# Polar metabolites in liver of wild-type mice on a high-fat diet (positive-ion LC-MS)

Wild-type mice were fed a diet with 60% of calories from fat for 16 weeks, starting at 8 weeks of age, and their livers were collected. Polar metabolites were separated from lipids by Folch extraction and measured by reversed-phase liquid chromatography with Orbitrap mass spectrometry in positive-ion mode. Metabolites were identified by matching retention time and mass to an in-house library.

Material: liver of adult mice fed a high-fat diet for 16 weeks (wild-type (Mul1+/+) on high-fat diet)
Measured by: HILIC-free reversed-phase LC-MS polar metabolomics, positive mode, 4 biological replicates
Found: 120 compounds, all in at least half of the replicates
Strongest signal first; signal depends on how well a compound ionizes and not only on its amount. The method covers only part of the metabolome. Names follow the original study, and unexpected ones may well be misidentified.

| rank | molecule |
| --- | --- |
| 1 | Glutamine |
| 2 | Phenylalanine |
| 3 | Glutamic acid |
| 4 | Glutathione disulfide |
| 5 | Leucine |
| 6 | Proline |
| 7 | Valine |
| 8 | Choline |
| 9 | Carnitine |
| 10 | Alanine or Sarcosine |
| 11 | Xanthine |
| 12 | Histidine |
| 13 | Phosphocholine |
| 14 | Nicotinamide |
| 15 | Methionine |
| 16 | Hypoxanthine |
| 17 | Isoleucine |
| 18 | Homoserine |
| 19 | 2-Hydroxyphenylalanine |
| 20 | Glycerophosphocholine |
| 21 | Tryptophan |
| 22 | Creatine |
| 23 | Taurine |
| 24 | Lysine |
| 25 | Fructose |
| 26 | Hexose |
| 27 | Indoleacrylic acid |
| 28 | Mannosamine |
| 29 | Ornithine |
| 30 | Aspartic acid |
| 31 | Uracil |
| 32 | Uric acid |
| 33 | Pyroglutamic acid |
| 34 | Tyrosine |
| 35 | Serine |
| 36 | Asparagine |
| 37 | Spermidine |
| 38 | Glucose |
| 39 | Pantothenic acid |
| 40 | Citrulline |
| 41 | 2-Aminoisobutyric acid |
| 42 | N-Methylhistidine |
| 43 | 1-Methylnicotinamide |
| 44 | N-Acetylglucosaminylamine |
| 45 | Uridine |
| 46 | Glycine |
| 47 | Norleucine |
| 48 | Propionylcarnitine |
| 49 | Formic acid |
| 50 | Aminoadipic acid or N-Methylglutamic acid |
| 51 | Malic acid |
| 52 | Aconitic acid |
| 53 | 3-Ureidopropionic acid |
| 54 | Pipecolic acid |
| 55 | 5-Aminolevulinic acid |
| 56 | Isocytosine |
| 57 | Methionine sulfoxide |
| 58 | Hydroxyproline |
| 59 | Guanidoacetic acid |
| 60 | CAR 5:0;O |
| 61 | N-Acetylleucine |
| 62 | GABA |
| 63 | Glycerol |
| 64 | N-Acetylalanine |
| 65 | Pentose |
| 66 | 4-Guanidinobutanoic acid |
| 67 | 2-Methylglutaric acid |
| 68 | Glycerol 3-phosphate |
| 69 | Gamma-Muricholic acid |
| 70 | 3-Aminoisobutyric acid |
| 71 | Indole-3-acetaldehyde |
| 72 | Gluconic acid |
| 73 | Adenine |
| 74 | Trigonelline |
| 75 | Kynurenine |
| 76 | Sorbitol |
| 77 | Stachydrine |
| 78 | Carnosine |
| 79 | N1-Methyl-2-pyridone-5-carboxamide |
| 80 | Tiglylcarnitine |
| 81 | Nicotinic acid |
| 82 | 4-Hydroxyphenylglycine |
| 83 | Arabitol |
| 84 | Putrescine |
| 85 | 3-Hydroxy-3-methylglutaric acid |
| 86 | Pyridoxal |
| 87 | Leucyl-Proline |
| 88 | Anserine |
| 89 | Lumichrome |
| 90 | Arabinose |
| 91 | Lactic acid |
| 92 | Acetylcarnitine |
| 93 | 2-Methylbutyroylcarnitine |
| 94 | Hippuric acid |
| 95 | O-Acetylserine |
| 96 | N-Formylkynurenine |
| 97 | 4-Aminobenzoic acid |
| 98 | N-Acetylglutamic acid |
| 99 | N-Acetylglycine |
| 100 | 7-Ketochenodeoxycholic acid |
| 101 | Glucosamine 6-phosphate |
| 102 | N-Acetylgalactosamine |
| 103 | 2-Hydroxyglutaric acid |
| 104 | Butyrylcarnitine |
| 105 | 5-Hydroxy-N-formylkynurenine |
| 106 | 4-Hydroxybenzaldehyde |
| 107 | N-Acetylserine |
| 108 | Thymine |
| 109 | Cytosine |
| 110 | N-Formyl-5-hydroxykynurenamine |
| 111 | 6-Hydroxynicotinic acid |
| 112 | N-Acetylaspartic acid |
| 113 | Glu-Thr |
| 114 | 3-Methylcrotonylglycine |
| 115 | Glyceric acid |
| 116 | Acetylcitrulline |
| 117 | Tryptamine |
| 118 | LPE 20:4 |
| 119 | trans-Aconitic acid |
| 120 | 4-Acetamidobutanoic acid |

Free amino acids such as glutamine, phenylalanine, glutamate and the branched-chain amino acids dominate, together with choline-related compounds (choline, phosphocholine, glycerophosphocholine) and carnitine, which fits hepatic amino acid and phospholipid metabolism. Glutathione disulfide ranks high, and some of it may come from oxidation of reduced glutathione during extraction. Ranking reflects ion intensity, which depends on how readily each compound ionizes, so it is not a direct measure of concentration.